Title: A0A131Y139 putative acetylcholinesterase/butyrylcholinesterase in Ixodes ricinus

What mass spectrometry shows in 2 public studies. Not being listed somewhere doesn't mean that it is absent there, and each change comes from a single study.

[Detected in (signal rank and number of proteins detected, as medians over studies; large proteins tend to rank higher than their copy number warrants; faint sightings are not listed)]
• midgut  #510 of 1100 (1 study)

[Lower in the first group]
• midgut of Ixodes ricinus nymphs; two days of feeding vs unfed: quantified only in unfed (n=3)
• midgut of adult female Ixodes ricinus ticks; 3 days of feeding vs unfed: quantified only in Unfed (n=3)
• midgut of adult female Ixodes ricinus ticks; 5 days of feeding vs unfed: quantified only in Unfed (n=3)